== CNAG_01912 Glutamine-dependent NAD(+) synthetase, Cryptococcus neoformans [J9VV24] ==

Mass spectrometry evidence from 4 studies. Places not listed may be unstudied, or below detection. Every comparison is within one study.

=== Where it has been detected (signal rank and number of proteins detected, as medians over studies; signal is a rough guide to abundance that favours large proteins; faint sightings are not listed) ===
* cultured cells: no. 910 of 2700 (3 studies, 730 to 1200)

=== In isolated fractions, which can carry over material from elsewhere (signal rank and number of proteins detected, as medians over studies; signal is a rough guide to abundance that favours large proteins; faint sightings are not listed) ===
* cultured cells, cytoplasm: no. 180 of 820 (1 study)

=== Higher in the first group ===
* Cryptococcus neoformans KN99 cells | DMEM at 37°C and 5% CO2 vs YPD at 30°C, wild type | 1.8-fold (n=4)